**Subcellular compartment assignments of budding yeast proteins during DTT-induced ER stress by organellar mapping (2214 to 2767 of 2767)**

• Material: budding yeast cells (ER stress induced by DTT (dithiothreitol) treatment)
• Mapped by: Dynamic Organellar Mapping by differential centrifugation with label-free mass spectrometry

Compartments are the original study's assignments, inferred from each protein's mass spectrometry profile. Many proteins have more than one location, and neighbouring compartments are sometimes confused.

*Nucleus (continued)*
Gene name	Name
SIR4	Regulatory protein SIR4
SKI6	Exosome complex component SKI6
SKN7	Transcription factor SKN7
SKO1	CRE-binding bZIP protein SKO1
SLK19	Kinetochore protein SLK19
SLU7	Pre-mRNA-splicing factor SLU7
SLX9	Ribosome biogenesis protein SLX9
SMB1	Small nuclear ribonucleoprotein-associated protein B
SMC1	Structural maintenance of chromosomes protein 1
SMC2	Structural maintenance of chromosomes protein 2
SMC3	Structural maintenance of chromosomes protein 3
SMC4	Structural maintenance of chromosomes protein 4
SMC5	Structural maintenance of chromosomes protein 5
SMC6	Structural maintenance of chromosomes protein 6
SMD1	Small nuclear ribonucleoprotein Sm D1
SMD2	Small nuclear ribonucleoprotein Sm D2
SMD3	Small nuclear ribonucleoprotein Sm D3
SNF12	Transcription regulatory protein SNF12
SNF2	Transcription regulatory protein SNF2
SNF5	SWI/SNF chromatin-remodeling complex subunit SNF5
SNT1	Probable DNA-binding protein SNT1
SNU114	Pre-mRNA-splicing factor SNU114
SNU13	13 kDa ribonucleoprotein-associated protein
SNU56	56 kDa U1 small nuclear ribonucleoprotein component
SNU71	U1 small nuclear ribonucleoprotein component SNU71
SOF1	Protein SOF1
SPB1	27S pre-rRNA (guanosine(2922)-2'-O)-methyltransferase
SPB4	ATP-dependent rRNA helicase SPB4
SPC34	DASH complex subunit SPC34
SPN1	Transcription factor SPN1
SPT15	TATA-box-binding protein
SPT16	FACT complex subunit SPT16
SPT20	SAGA complex subunit SPT20
SPT3	SAGA complex subunit SPT3
SPT4	Transcription elongation factor SPT4
SPT5	Transcription elongation factor SPT5
SPT6	Transcription elongation factor SPT6
SPT7	SAGA complex subunit SPT7
SPT8	SAGA complex subunit SPT8
SQS1	Protein SQS1
SRB4	Mediator of RNA polymerase II transcription subunit 17
SRB5	Mediator of RNA polymerase II transcription subunit 18
SRB6	Mediator of RNA polymerase II transcription subunit 22
SRB7	Mediator of RNA polymerase II transcription subunit 21
SRB8	Mediator of RNA polymerase II transcription subunit 12
SRL2	Protein SRL2
SRM1	Guanine nucleotide exchange factor SRM1
SRP40	Suppressor protein SRP40
SSF1	Ribosome biogenesis protein SSF1
SSF2	Ribosome biogenesis protein SSF2
SSL1	General transcription and DNA repair factor IIH subunit SSL1
SSL2	General transcription and DNA repair factor IIH helicase/translocase subunit XPB/SSL2
SSN2	Mediator of RNA polymerase II transcription subunit 13
SSN3	Meiotic mRNA stability protein kinase SSN3
SSU72	RNA polymerase II subunit A C-terminal domain phosphatase SSU72
STB1	Protein STB1
STB4	Probable transcriptional regulatory protein STB4
STE12	Protein STE12
STH1	Nuclear protein STH1/NPS1
STO1	Nuclear cap-binding protein complex subunit 1
STP3	Zinc finger protein STP3
SUA7	Transcription initiation factor IIB
SUB1	RNA polymerase II transcriptional coactivator SUB1
SUM1	Suppressor of mar1-1 protein
SUS1	SAGA complex subunit SUS1
SWC3	SWR1-complex protein 3
SWC4	SWR1-complex protein 4
SWC5	SWR1-complex protein 5
SWD2	COMPASS component SWD2
SWI1	SWI/SNF chromatin-remodeling complex subunit SWI1
SWI3	SWI/SNF complex subunit SWI3
SWI4	Regulatory protein SWI4
SWI6	Regulatory protein SWI6
SWR1	Helicase SWR1
SXM1	Importin beta SMX1
SYF1	Pre-mRNA-splicing factor SYF1
SYO1	Synchronized import protein 1
TAF1	Transcription initiation factor TFIID subunit 1
TAF10	SAGA complex/transcription factor TFIID complex subunit TAF10
TAF11	Transcription initiation factor TFIID subunit 11
TAF12	SAGA complex/transcription factor TFIID complex subunit TAF12
TAF14	Transcription initiation factor TFIID subunit 14
TAF2	Transcription initiation factor TFIID subunit 2
TAF3	Transcription initiation factor TFIID subunit 3
TAF4	Transcription initiation factor TFIID subunit 4
TAF5	SAGA complex/transcription factor TFIID complex subunit TAF5
TAF6	SAGA complex/transcription factor TFIID complex subunit TAF6
TAF7	Transcription initiation factor TFIID subunit 7
TAF8	Transcription initiation factor TFIID subunit 8
TAF9	SAGA complex/transcription factor TFIID complex subunit TAF9
TAN1	tRNA acetyltransferase TAN1
TBF1	Protein TBF1
TDA9	Probable transcription factor TDA9
TEX1	Protein TEX1
TFA1	Transcription initiation factor IIE subunit alpha
TFA2	Transcription initiation factor IIE subunit beta
TFB1	General transcription and DNA repair factor IIH subunit TFB1
TFB2	General transcription and DNA repair factor IIH subunit TFB2
TFB3	RNA polymerase II transcription factor B subunit 3
TFB4	General transcription and DNA repair factor IIH subunit TFB4
TFC1	Transcription factor tau 95 kDa subunit
TFC3	Transcription factor tau 138 kDa subunit
TFC4	Transcription factor tau 131 kDa subunit
TFC6	Transcription factor tau 91 kDa subunit
TFC7	Transcription factor tau 55 kDa subunit
TFC8	Transcription factor tau 60 kDa subunit
TFG1	Transcription initiation factor IIF subunit alpha
THO1	Protein THO1
THO2	THO complex subunit 2
THP2	THO complex subunit THP2
THP3	Protein THP3
TIF6	Eukaryotic translation initiation factor 6
TMA16	Translation machinery-associated protein 16
TMA23	Protein TMA23
TMC1	AN1-type zinc finger protein TMC1
TOF2	Topoisomerase 1-associated factor 2
TOM1	E3 ubiquitin-protein ligase TOM1
TOP1	DNA topoisomerase 1
TOP2	DNA topoisomerase 2
TPA1	Prolyl 3,4-dihydroxylase TPA1
TPK2	cAMP-dependent protein kinase type 2
TPK3	cAMP-dependent protein kinase type 3
TRA1	SAGA complex/NuA4 acetyltransferase complex subunit TRA1
TRI1	Protein TRI1
TRM10	tRNA (guanine(9)-N1)-methyltransferase
TRM5	tRNA (guanine(37)-N(1))-methyltransferase
TRM8	tRNA (guanine-N(7)-)-methyltransferase
TRM82	tRNA (guanine-N(7)-)-methyltransferase non-catalytic subunit TRM82
TSR2	Pre-rRNA-processing protein TSR2
TUP1	General transcriptional corepressor TUP1
UBA2	Ubiquitin-activating enzyme E1-like
UBC9	SUMO-conjugating enzyme UBC9
UBP10	Ubiquitin carboxyl-terminal hydrolase 10
UBP12	Ubiquitin carboxyl-terminal hydrolase 12
UBP14	Ubiquitin carboxyl-terminal hydrolase 14
UBP8	Ubiquitin carboxyl-terminal hydrolase 8
UBR1	E3 ubiquitin-protein ligase UBR1
UBX6	UBX domain-containing protein 6
UFD1	Ubiquitin fusion degradation protein 1
UGA3	Transcriptional activator protein UGA3
UME1	Transcriptional regulatory protein UME1
UNG1	Uracil-DNA glycosylase
URB1	Nucleolar pre-ribosomal-associated protein 1
URB2	Nucleolar pre-ribosomal-associated protein 2
URC2	Uracil catabolism protein 2
UTP10	U3 small nucleolar RNA-associated protein 10
UTP11	U3 small nucleolar RNA-associated protein 11
UTP13	U3 small nucleolar RNA-associated protein 13
UTP14	U3 small nucleolar RNA-associated protein 14
UTP15	U3 small nucleolar RNA-associated protein 15
UTP18	U3 small nucleolar RNA-associated protein 18
UTP20	U3 small nucleolar RNA-associated protein 20
UTP21	U3 small nucleolar RNA-associated protein 21
UTP22	U3 small nucleolar RNA-associated protein 22
UTP25	U3 small nucleolar RNA-associated protein 25
UTP30	Ribosome biogenesis protein UTP30
UTP4	U3 small nucleolar RNA-associated protein 4
UTP5	U3 small nucleolar RNA-associated protein 5
UTP6	U3 small nucleolar RNA-associated protein 6
UTP7	U3 small nucleolar RNA-associated protein 7
UTP8	U3 small nucleolar RNA-associated protein 8
UTP9	U3 small nucleolar RNA-associated protein 9
VID22	Vacuolar import and degradation protein 22
VPS72	Vacuolar protein sorting-associated protein 72
WAR1	Weak acid resistance protein 1
WTM1	Transcriptional modulator WTM1
YCG1	Condensin complex subunit 3
YCR016W	Uncharacterized protein YCR016W
YCR051W	Ankyrin repeat-containing protein YCR051W
YCR087C-A	UPF0743 protein YCR087C-A
YCS4	Condensin complex subunit 1
YGR283C	Putative methyltransferase YGR283C
YHR127W	Uncharacterized protein YHR127W
YJL049W	Uncharacterized protein YJL049W
YKL091C	CRAL-TRIO domain-containing protein YKL091C
YLR108C	BTB/POZ domain-containing protein YLR108C
YLR278C	Uncharacterized transcriptional regulatory protein YLR278C
YML108W	Uncharacterized protein YML108W
YMR310C	Putative methyltransferase YMR310C
YNL035C	Uncharacterized WD repeat-containing protein YNL035C
YRA1	RNA annealing protein YRA1
YRA2	RNA annealing protein YRA2
YRB2	Ran-specific GTPase-activating protein 2
YRF1-6	Y' element ATP-dependent helicase protein 1 copy 6
YSH1	Endoribonuclease YSH1
YTA7	ATPase histone chaperone YTA7
YTM1	Ribosome biogenesis protein YTM1

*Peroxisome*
Gene	Description
ANT1	Peroxisomal adenine nucleotide transporter 1
MDH3	Malate dehydrogenase, peroxisomal
PCS60	Oxalate--CoA ligase
PEX1	Peroxisomal ATPase PEX1
PEX11	Peroxisomal membrane protein PMP27
PEX13	Peroxisomal membrane protein PEX13
PEX14	Peroxisomal membrane protein PEX14
PEX25	Peroxisomal membrane protein PEX25
PEX3	Peroxisomal biogenesis factor 3
PEX4	Ubiquitin-conjugating enzyme E2-21 kDa
PNC1	Nicotinamidase
PXP2	Peroxisomal protein 2
TES1	Peroxisomal acyl-coenzyme A thioester hydrolase 1

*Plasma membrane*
Symbol	Name	Note
AGP1	General amino acid permease AGP1	
ALR1	Magnesium transporter ALR1	
APM4	AP-2 complex subunit mu	
ARF3	ADP-ribosylation factor 3	annotated in UniProt as Golgi
ATO3	Ammonia transport outward protein 3	
AXL2	Axial budding pattern protein 2	
BAP2	Leu/Val/Ile amino-acid permease	
BEM1	Bud emergence protein 1	annotated in UniProt as cytoplasm and cytoskeleton
BOI1	BEM1-interacting protein 1	annotated in UniProt as bud and bud neck
BOI2	BEM1-interacting protein 2	annotated in UniProt as bud and bud neck
BUD3	Bud site selection protein 3	
CDC10	Cell division control protein 10	
CDC11	Cell division control protein 11	
CDC12	Cell division control protein 12	
CDC3	Cell division control protein 3	
CHS1	Chitin synthase 1	
CHS2	Chitin synthase 2	
CTR1	Copper transport protein CTR1	
DFG5	Mannan endo-1,6-alpha-mannosidase DFG5	
DIP5	Dicarboxylic amino acid permease	
DNF1	Phospholipid-transporting ATPase DNF1	
DNF2	Phospholipid-transporting ATPase DNF2	
ECM33	Cell wall protein ECM33	
EFR3	Protein EFR3	
EIS1	Eisosome protein 1	
ENA2	Sodium/potassium exporting P-type ATPase 2	
ENB1	Siderophore iron transporter ENB1	annotated in UniProt as endosome membrane
EXG2	Glucan 1,3-beta-glucosidase 2	
EXO70	Exocyst complex component EXO70	annotated in UniProt as cytoplasmic vesicle and secretory vesicle
EXO84	Exocyst complex component EXO84	annotated in UniProt as cytoplasmic vesicle and secretory vesicle
FAA3	Long-chain-fatty-acid--CoA ligase 3	
FCY2	Purine-cytosine permease FCY2	
FCY21	Purine-cytosine permease FCY21	
FET3	Iron transport multicopper oxidase FET3	
FET4	Low-affinity Fe(2+) transport protein	
FLC3	Putative flavin carrier protein 3	annotated in UniProt as endoplasmic reticulum
FPS1	Glycerol uptake/efflux facilitator protein	
FRE1	Ferric/cupric reductase transmembrane component 1	
FTR1	Plasma membrane iron permease	
FUI1	Uridine permease	
FUS1	Nuclear fusion protein FUS1	
GAS1	1,3-beta-glucanosyltransferase GAS1	
GAS3	Probable 1,3-beta-glucanosyltransferase GAS3	
GAS5	1,3-beta-glucanosyltransferase GAS5	
GIS4	Protein GIS4	annotated in UniProt as cytoplasm
GNP1	High-affinity glutamine permease	annotated in UniProt as mitochondrion
GPA1	Guanine nucleotide-binding protein alpha-1 subunit	
GPA2	Guanine nucleotide-binding protein alpha-2 subunit	
GSC2	1,3-beta-glucan synthase component GSC2	
HIP1	Histidine permease	
HXT1	Low-affinity glucose transporter HXT1	
HXT2	High-affinity glucose transporter HXT2	
HXT3	Low-affinity glucose transporter HXT3	
HXT7	High-affinity hexose transporter HXT7	
KCH1	Low affinity K(+) transporter 1	
KRE6	Beta-glucan synthesis-associated protein KRE6	annotated in UniProt as Golgi
LSP1	Sphingolipid long chain base-responsive protein LSP1	annotated in UniProt as cytoplasm and cell cortex
LYP1	Lysine-specific permease	
MDG1	Signal transduction protein MDG1	
MKC7	Aspartic proteinase MKC7	
MRH1	Protein MRH1	
MSS4	Phosphatidylinositol 4-phosphate 5-kinase MSS4	
NCW2	Cell wall biogenesis protein NCW2	
NHA1	Na(+)/H(+) antiporter	
PDR12	ATP-dependent permease PDR12	
PDR5	Pleiotropic ABC efflux transporter of multiple drugs	
PHO87	Inorganic phosphate transporter PHO87	
PHO90	Low-affinity phosphate transporter PHO90	
PIL1	Sphingolipid long chain base-responsive protein PIL1	annotated in UniProt as lipid droplet
PLB1	Lysophospholipase 1	
PMA1	Plasma membrane ATPase 1	
PPZ1	Serine/threonine-protein phosphatase PP-Z1	
PSR1	Phosphatase PSR1	
PST2	Protoplast secreted protein 2	
PTR2	Peptide transporter PTR2	
PUN1	Protein PUN1	
RAS1	Ras-like protein 1	
RAS2	Ras-like protein 2	
RAX1	Bud site selection protein RAX1	
RFS1	Protein RFS1	annotated in UniProt as cytoplasm and membrane raft
RHO2	GTP-binding protein RHO2	
RHO4	GTP-binding protein RHO4	
RSN1	Uncharacterized protein RSN1	
RTK1	Probable serine/threonine-protein kinase RTK1	
SAM3	S-adenosylmethionine permease SAM3	
SEC10	Exocyst complex component SEC10	
SEC15	Exocyst complex component SEC15	
SEC2	Rab guanine nucleotide exchange factor SEC2	annotated in UniProt as bud neck and bud tip
SEC3	Exocyst complex component SEC3	
SEC5	Exocyst complex component SEC5	
SEC6	Exocyst complex component SEC6	annotated in UniProt as cytoplasm
SEC8	Exocyst complex component SEC8	
SEG1	Eisosome protein SEG1	
SHO1	High osmolarity signaling protein SHO1	
SHS1	Seventh homolog of septin 1	
SKG1	Suppressor of lethality of KEX2 GAS1 double null mutant protein 1	
SKG3	Protein SKG3	
SKG6	Protein SKG6	
SLM1	Phosphatidylinositol 4,5-bisphosphate-binding protein SLM1	
SLM2	Phosphatidylinositol 4,5-bisphosphate-binding protein SLM2	
SLN1	Osmosensing histidine protein kinase SLN1	
SNQ2	Protein SNQ2	
SSO1	Protein SSO1	
SSO2	Protein SSO2	
STE18	Guanine nucleotide-binding protein subunit gamma	
STE2	Pheromone alpha factor receptor	
SUR7	Protein SUR7	
SYG1	Protein SYG1	
TAT1	Valine/tyrosine/tryptophan amino-acid permease 1	
TAT2	Tryptophan permease	
TNA1	High-affinity nicotinic acid transporter	
TOH1	Probable circularly permuted 1,3-beta-glucanase YJL171C	
TOS7	Uncharacterized membrane protein TOS7	
TPN1	Vitamin B6 transporter TPN1	
TPO3	Polyamine transporter 3	
TPO4	Polyamine transporter 4	
TUS1	Rho1 guanine nucleotide exchange factor TUS1	
UTR2	Congo red hypersensitive protein 2	
VHT1	Vitamin H transporter	
WHI2	Growth regulation protein	
YAP1802	Clathrin coat assembly protein AP180B	
YBL029C-A	UPF0768 protein YBL029C-A	
YCK1	Casein kinase I homolog 1	
YDR338C	Uncharacterized transporter YDR338C	
YEH2	Sterol esterase 2	
YGR130C	Uncharacterized protein YGR130C	
YGR266W	Uncharacterized protein YGR266W	
YLR413W	Cell membrane protein YLR413W	
YMR124W	Uncharacterized protein YMR124W	
YMR295C	Uncharacterized protein YMR295C	
YOR1	Oligomycin resistance ATP-dependent permease YOR1	
YPS1	Aspartic proteinase 3	
YPS3	Aspartic proteinase yapsin-3	
ZEO1	Protein ZEO1	

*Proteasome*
Gene	Protein	Note
PRE1	Proteasome subunit beta type-4	
PRE10	Probable proteasome subunit alpha type-7	
PRE2	Proteasome subunit beta type-5	
PRE3	Proteasome subunit beta type-1	
PRE4	Proteasome subunit beta type-7	
PRE5	Proteasome subunit alpha type-6	
PRE6	Proteasome subunit alpha type-4	
PRE7	Proteasome subunit beta type-6	
PRE8	Proteasome subunit alpha type-2	
PRE9	Proteasome subunit alpha type-3	
PUP1	Proteasome subunit beta type-2	
PUP2	Proteasome subunit alpha type-5	
PUP3	Proteasome subunit beta type-3	
RPN1	26S proteasome regulatory subunit RPN1	
RPN10	26S proteasome regulatory subunit RPN10	
RPN11	Ubiquitin carboxyl-terminal hydrolase RPN11	
RPN12	26S proteasome regulatory subunit RPN12	
RPN13	26S proteasome regulatory subunit RPN13	
RPN2	26S proteasome regulatory subunit RPN2	
RPN3	26S proteasome regulatory subunit RPN3	
RPN5	26S proteasome regulatory subunit RPN5	
RPN6	26S proteasome regulatory subunit RPN6	
RPN7	26S proteasome regulatory subunit RPN7	annotated in UniProt as nucleus
RPN8	26S proteasome regulatory subunit RPN8	
RPN9	26S proteasome regulatory subunit RPN9	
RPT1	26S proteasome regulatory subunit 7 homolog	
RPT2	26S proteasome regulatory subunit 4 homolog	
RPT3	26S proteasome regulatory subunit 6B homolog	
RPT4	26S proteasome subunit RPT4	
RPT5	26S proteasome regulatory subunit 6A	
RPT6	26S proteasome regulatory subunit 8 homolog	
SCL1	Proteasome subunit alpha type-1	
SEM1	26S proteasome complex subunit SEM1	
UBP6	Ubiquitin carboxyl-terminal hydrolase 6	

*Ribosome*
Gene	Description
ASC1	Small ribosomal subunit protein RACK1
RPL10	Large ribosomal subunit protein uL16
RPL11B	Large ribosomal subunit protein uL5B
RPL12B	Large ribosomal subunit protein uL11B
RPL13B	Large ribosomal subunit protein eL13B
RPL14B	Large ribosomal subunit protein eL14B
RPL15A	Large ribosomal subunit protein eL15A
RPL16A	Large ribosomal subunit protein uL13A
RPL16B	Large ribosomal subunit protein uL13B
RPL17A	Large ribosomal subunit protein uL22A
RPL17B	Large ribosomal subunit protein uL22B
RPL18B	Large ribosomal subunit protein eL18B
RPL19B	Large ribosomal subunit protein eL19
RPL1B	Large ribosomal subunit protein uL1B
RPL20B	Large ribosomal subunit protein eL20B
RPL21A	Large ribosomal subunit protein eL21A
RPL21B	Large ribosomal subunit protein eL21B
RPL22A	Large ribosomal subunit protein eL22A
RPL22B	Large ribosomal subunit protein eL22B
RPL23B	Large ribosomal subunit protein uL14B
RPL24A	Large ribosomal subunit protein eL24A
RPL24B	Large ribosomal subunit protein eL24B
RPL25	Large ribosomal subunit protein uL23
RPL26B	Large ribosomal subunit protein uL24B
RPL27A	Large ribosomal subunit protein eL27A
RPL28	Large ribosomal subunit protein uL15
RPL2B	Large ribosomal subunit protein uL2B
RPL3	Large ribosomal subunit protein uL3
RPL30	Large ribosomal subunit protein eL30
RPL31A	Large ribosomal subunit protein eL31A
RPL31B	Large ribosomal subunit protein eL31B
RPL32	Large ribosomal subunit protein eL32
RPL33A	Large ribosomal subunit protein eL33A
RPL33B	Large ribosomal subunit protein eL33B
RPL34A	Large ribosomal subunit protein eL34A
RPL35B	Large ribosomal subunit protein uL29B
RPL36A	Large ribosomal subunit protein eL36A
RPL36B	Large ribosomal subunit protein eL36B
RPL37A	Large ribosomal subunit protein eL37A
RPL37B	Large ribosomal subunit protein eL37B
RPL38	Large ribosomal subunit protein eL38
RPL42B	Large ribosomal subunit protein eL42B
RPL43B	Large ribosomal subunit protein eL43B
RPL4A	Large ribosomal subunit protein uL4A
RPL4B	Large ribosomal subunit protein uL4B
RPL5	Large ribosomal subunit protein uL18
RPL6A	Large ribosomal subunit protein eL6A
RPL6B	Large ribosomal subunit protein eL6B
RPL7A	Large ribosomal subunit protein uL30A
RPL8A	Large ribosomal subunit protein eL8A
RPL8B	Large ribosomal subunit protein eL8B
RPL9A	Large ribosomal subunit protein uL6A
RPL9B	Large ribosomal subunit protein uL6B
RPP0	Large ribosomal subunit protein uL10
RPP1B	Large ribosomal subunit protein P1B
RPP2A	Large ribosomal subunit protein P2A
RPP2B	Large ribosomal subunit protein P2B
RPS0A	Small ribosomal subunit protein uS2A
RPS0B	Small ribosomal subunit protein uS2B
RPS10B	Small ribosomal subunit protein eS10B
RPS11B	Small ribosomal subunit protein uS17B
RPS12	Small ribosomal subunit protein eS12
RPS13	Small ribosomal subunit protein uS15
RPS14B	Small ribosomal subunit protein uS11B
RPS15	Small ribosomal subunit protein uS19
RPS16B	Small ribosomal subunit protein uS9B
RPS17B	Small ribosomal subunit protein eS17B
RPS18B	Small ribosomal subunit protein uS13B
RPS19B	Small ribosomal subunit protein eS19B
RPS1A	Small ribosomal subunit protein eS1A
RPS1B	Small ribosomal subunit protein eS1B
RPS2	Small ribosomal subunit protein uS5
RPS20	Small ribosomal subunit protein uS10
RPS21A	Small ribosomal subunit protein eS21A
RPS21B	Small ribosomal subunit protein eS21B
RPS22B	Small ribosomal subunit protein uS8B
RPS23B	Small ribosomal subunit protein uS12B
RPS24B	Small ribosomal subunit protein eS24B
RPS25A	Small ribosomal subunit protein eS25A
RPS26A	Small ribosomal subunit protein eS26A
RPS27B	Small ribosomal subunit protein eS27B
RPS28A	Small ribosomal subunit protein eS28A
RPS29B	Small ribosomal subunit protein uS14B
RPS3	Small ribosomal subunit protein uS3
RPS30B	Small ribosomal subunit protein eS30B
RPS31	Ubiquitin-ribosomal protein eS31 fusion protein
RPS4B	Small ribosomal subunit protein eS4B
RPS5	Small ribosomal subunit protein uS7
RPS6B	Small ribosomal subunit protein eS6B
RPS7A	Small ribosomal subunit protein eS7A
RPS7B	Small ribosomal subunit protein eS7B
RPS8B	Small ribosomal subunit protein eS8B
RPS9B	Small ribosomal subunit protein uS4B

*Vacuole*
Gene	Name	Note
AMS1	Alpha-mannosidase	
APE1	Vacuolar aminopeptidase 1	
APE3	Aminopeptidase Y	
APE4	Aspartyl aminopeptidase 4	
ATG15	Putative lipase ATG15	
ATG42	Vacuolar serine-type carboxypeptidase ATG42	
AVT1	Vacuolar amino acid transporter 1	
AVT3	Vacuolar amino acid transporter 3	
AVT4	Vacuolar amino acid transporter 4	
AVT7	Vacuolar amino acid transporter 7	
BPT1	Bile pigment transporter 1	
CCC1	Protein CCC1	
COT1	Vacuolar zinc transporter COT1	
CPS1	Carboxypeptidase S	
CSI2	Chitin synthase 3 complex protein CSI2	
DAP2	Dipeptidyl aminopeptidase B	
DPP1	Diacylglycerol pyrophosphate phosphatase 1	
ECM14	Inactive metallocarboxypeptidase ECM14	
ECM38	Glutathione hydrolase proenzyme	
EGO2	Protein EGO2	
ENV7	Serine/threonine-protein kinase ENV7	
FAB1	1-phosphatidylinositol 3-phosphate 5-kinase FAB1	
FET5	Iron transport multicopper oxidase FET5	annotated in UniProt as cell membrane
FIG4	Polyphosphoinositide phosphatase	
FMP42	Protein FMP42	
FTH1	Iron transporter FTH1	
FUN26	Nucleoside transporter FUN26	
GTR1	GTP-binding protein GTR1	
GTR2	GTP-binding protein GTR2	
IML1	Vacuolar membrane-associated protein IML1	
IVY1	Protein IVY1	
KOG1	Target of rapamycin complex 1 subunit KOG1	
MAM3	Protein MAM3	
MEH1	Protein MEH1	
MNR2	Manganese resistance protein MNR2	
MTC5	Maintenance of telomere capping protein 5	
NCR1	NPC intracellular sterol transporter 1-related protein 1	
NPC2	Phosphatidylglycerol/phosphatidylinositol transfer protein	
NPR3	Nitrogen permease regulator 3	
NYV1	Vacuolar v-SNARE NYV1	
PEP4	Saccharopepsin	
PFF1	Vacuolar membrane protease	
PHO8	Repressible alkaline phosphatase	
PHO91	Low-affinity phosphate transporter PHO91	
PIB2	Glutamine sensor PIB2	
PMC1	Calcium-transporting ATPase 2	
PPN1	Endopolyphosphatase	
PPN2	Zinc-dependent endopolyphosphatase	
PRB1	Cerevisin	
PRC1	Carboxypeptidase Y	
RTC1	Restriction of telomere capping protein 1	
SEA4	SEH-associated protein 4	
SLM4	Protein SLM4	
SMF3	Iron transporter SMF3	
SNA3	Protein SNA3	
TCO89	Target of rapamycin complex 1 subunit TCO89	
VAC14	Vacuole morphology and inheritance protein 14	
VAC7	Vacuolar segregation protein 7	
VAC8	Vacuolar protein 8	
VAM3	Syntaxin VAM3	
VAM6	Vacuolar morphogenesis protein 6	
VAM7	Vacuolar morphogenesis protein 7	
VBA1	Vacuolar basic amino acid transporter 1	
VBA4	Vacuolar basic amino acid transporter 4	
VCX1	Vacuolar calcium ion transporter	
VHC1	Vacuolar cation-chloride cotransporter 1	
VMA1	V-type proton ATPase catalytic subunit A	
VMA10	V-type proton ATPase subunit G	
VMA13	V-type proton ATPase subunit H	
VMA2	V-type proton ATPase subunit B	
VMA4	V-type proton ATPase subunit E	
VMA5	V-type proton ATPase subunit C	
VMA6	V-type proton ATPase subunit d	
VMA7	V-type proton ATPase subunit F	
VMA8	V-type proton ATPase subunit D	
VPH1	V-type proton ATPase subunit a, vacuolar isoform	
VPS41	Vacuolar protein sorting-associated protein 41	
VSB1	Vacuolar basic amino acid transporter VSB1	
VTC2	Vacuolar transporter chaperone complex subunit 2	
VTC3	Vacuolar transporter chaperone 3 complex subunit 3	
VTC4	Vacuolar transporter chaperone complex subunit 4	
VTC5	Vacuole transporter chaperone complex subunit 5	
YBT1	ATP-dependent bile acid permease	
YCF1	Metal resistance protein YCF1	
YCK3	Casein kinase I homolog 3	
YDR262W	FAS1 domain-containing protein YDR262W	
YDR415C	Probable aminopeptidase YDR415C	
YLR001C	FAS1 domain-containing protein YLR001C	
YMR160W	Uncharacterized protein YMR160W	
YPK9	Vacuolar cation-transporting ATPase YPK9	
YVC1	Calcium channel YVC1	
ZRC1	Vacuolar zinc transporter ZRC1	
ZRT3	Zinc-regulated transporter 3	